# Mini-chromosome maintenance complex-binding protein (MCMBP) in Gallus gallus [Q5ZJV4]

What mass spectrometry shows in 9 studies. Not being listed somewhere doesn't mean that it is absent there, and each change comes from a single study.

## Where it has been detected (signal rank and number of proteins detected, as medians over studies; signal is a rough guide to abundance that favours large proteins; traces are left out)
bursa of Fabricius (Gallus gallus with Reticuloendotheliosis virus)  no. 560 of 5600 (1 study)
DT40 cells  no. 540 of 5100 (2 studies, 460 to 620)
midbrain  no. 1100 of 5800 (1 study)
DF-1 cells (Gallus gallus with Infectious bursal disease virus)  no. 810 of 2900 (1 study)
DF-1 cells  no. 830 of 2800 (1 study)
chondrogenic micromass culture  no. 2100 of 5900 (1 study)
liver  no. 2800 of 5300 (1 study)
brain  no. 3600 of 6300 (1 study)

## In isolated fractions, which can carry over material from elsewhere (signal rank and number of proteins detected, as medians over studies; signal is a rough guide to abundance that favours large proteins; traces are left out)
DT40 cells, chromatin  no. 500 of 4200 (1 study)

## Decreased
chondrogenic micromass cultures from chicken embryonic limb bud chondroprogenitor cells; day 15 vs day 1 of chondrogenic culture: 3.5-fold (n=3)
chondrogenic micromass cultures from chicken embryonic limb bud chondroprogenitor cells; day 6 vs day 1 of chondrogenic culture: 2.5-fold (n=3)

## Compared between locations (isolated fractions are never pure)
Gallus gallus embryo cells; migrasomes (trypsin) vs cell body: 1.5-fold lower (n=2)